## PC P-32:2

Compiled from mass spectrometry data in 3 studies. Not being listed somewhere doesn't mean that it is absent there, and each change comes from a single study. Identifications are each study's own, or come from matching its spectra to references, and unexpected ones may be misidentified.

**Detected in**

BT-549 cells (Homo sapiens); 1 study
22Rv1 cells (Homo sapiens); 1 study
cultured cells (Trypanosoma brucei brucei); 1 study

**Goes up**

human BT-549 breast cancer cells; eleostearic acid (25 µM, 8 h) vs vehicle, both with non-targeting siRNA: 3-fold (n=3)
human BT-549 breast cancer cells; eleostearic acid (25 µM, 8 h) vs vehicle, both with ACSL1 siRNA: 3.1-fold (n=3)